Title: BP1480 (Exported protein) in Bordetella pertussis

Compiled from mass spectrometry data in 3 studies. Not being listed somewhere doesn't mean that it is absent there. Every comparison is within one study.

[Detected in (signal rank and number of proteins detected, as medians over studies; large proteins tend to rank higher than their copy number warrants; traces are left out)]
• cultured cells; no. 550 of 1400 (3 studies, 340 to 850)

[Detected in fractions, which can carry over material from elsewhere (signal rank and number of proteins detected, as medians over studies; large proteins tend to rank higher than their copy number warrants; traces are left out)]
• cultured cells, culture medium; no. 110 of 710 (1 study)

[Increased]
• hfq deletion vs wild type, both in iron-replete medium, in Bordetella pertussis Tohama I cultured in Steiner-Scholte medium: 2x (n=4)

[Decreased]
• iron-depleted vs iron-replete medium, wild type, in Bordetella pertussis Tohama I cultured in Steiner-Scholte medium: 2.8x (n=4)
• iron-depleted vs iron-replete medium, hfq mutant, in Bordetella pertussis Tohama I cultured in Steiner-Scholte medium: 4.8x (n=4)